== Homo sapiens TESK2 (Dual specificity testis-specific protein kinase 2) ==

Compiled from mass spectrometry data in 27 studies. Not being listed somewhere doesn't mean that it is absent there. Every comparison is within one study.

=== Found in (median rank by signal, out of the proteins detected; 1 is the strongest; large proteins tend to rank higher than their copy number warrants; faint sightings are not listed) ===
jejunal enteroids | rank 410 of 6700 (1 study)
BEAS-2B cells | rank 1400 of 2500 (1 study)
sperm | rank 2500 of 6800 (2 studies, 1400 to 3600)
hTERT RPE-1 cells | rank 2100 of 3800 (1 study)
blastocyst | rank 2800 of 5800 (1 study)
SK-MEL-28 cells | rank 4200 of 11000 (1 study)
articular chondrocytes | rank 4500 of 7200 (1 study)
white matter | rank 4600 of 6900 (1 study)
LS180 cells | rank 7100 of 11000 (1 study)

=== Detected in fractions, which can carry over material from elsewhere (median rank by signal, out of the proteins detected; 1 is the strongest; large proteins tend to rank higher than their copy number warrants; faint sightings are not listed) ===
NCI-H358 tumoroids, extracellular matrix extract | rank 590 of 2500 (1 study)

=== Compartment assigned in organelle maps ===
nucleus | NCI-H1975 cells

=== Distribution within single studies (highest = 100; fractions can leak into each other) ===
SK-BR-3 cells 100, HCC1187 cells 84, MCF7 cells 71, HCC70 cells 68, down to HCC1569 cells 43
MDA-MB-453 cells 100, HCC1937 cells 66, SUM185PE cells 61, MDA-MB-231 cells 58, down to HCC1599 cells 53
LC4-1 cells 100, P30-OHKUBO cells 71, COG-LL-355h cells 53, Kasumi-9 cells 53, down to 697 cells 16

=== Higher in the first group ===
day 13 of differentiation vs day 0 iPSCs — human Ff-I01 iPSCs differentiated into hepatocyte-like cells in 2D culture — 2x (n=3)
day 21 of differentiation vs day 0 iPSCs — human Ff-I01 iPSCs differentiated into hepatocyte-like cells in 2D culture — 1.8x (n=3)
pitavastatin (24 h) vs DMSO, in BRAF-inhibitor resistant cells — human K029A melanoma cells — 1.3x (n=3)
co-culture with neural progenitor cells vs spheroids alone — human MCF-7 breast cancer cells FACS-sorted from 3D spheroids — 1.9x (n=4)
long-term estrogen-deprived (LTED) cells in their own estrogen-free medium vs parental cells in normal medium — human MCF7 breast cancer cells — quantified only in LTED (n=3)
long-term estrogen deprivation vs parental regular medium — human MCF7 breast cancer cells — 6.1x (n=3)
ZNF217 knockout vs wild type — human RC-K8 lymphoma cell clones — 1.8x (n=4)
CDS2 knockout vs control sgRNA — human SK-MEL-2 melanoma cells — 2.2x (n=4)
MVA infection with cytosine arabinoside (12 h) vs mock-infected (12 h) — PMA-differentiated human THP-1 macrophages — 1.4x (n=2)

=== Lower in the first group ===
EBV infection (2 days) vs uninfected — primary B cells isolated from human peripheral blood and cultured — 1.3x (n=3)
EBV infection (4 days) vs uninfected — primary B cells isolated from human peripheral blood and cultured — 1.9x (n=3)
EBV infection (7 days) vs uninfected — primary B cells isolated from human peripheral blood and cultured — 2.1x (n=3)
chronic BRAF-inhibitor resistant vs parental, both DMSO-treated — human K029A melanoma cells — 7.9x (n=3)

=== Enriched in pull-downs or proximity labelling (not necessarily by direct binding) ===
PSMA4-BirA* pull-down vs BirA* alone — streptavidin pull-downs from human HEK293T (Flp-In T-REx 293) cells with tetracycline-induced expression of the biotin ligase BirA*, grown with biotin — 2.5x (n=4)

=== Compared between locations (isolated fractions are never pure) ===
cultured fibroblasts vs cultured keratinocytes — Homo sapiens — 7.9x lower (n=5)

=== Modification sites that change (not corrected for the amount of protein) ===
S367 phosphorylation (Q96S53): 10% serum (10 min) vs untreated — human HaCaT cells — 13x higher (n=4)
S369 phosphorylation (Q96S53): 10% serum (10 min) vs untreated — human HaCaT cells — 2x higher (n=4)
S369 phosphorylation (Q96S53): ZNF217 knockout vs wild type — human RC-K8 lymphoma cell clones — 2.3x higher (n=4)
S369 phosphorylation (Q96S53): SCF (30 min) vs untreated — human skin-derived mast cells cultured from skin — 1.7x lower (n=3)
S369 phosphorylation (Q96S53): SCF (30 min) vs untreated — human skin-derived mast cells cultured from foreskin tissue — 1.7x lower (n=3)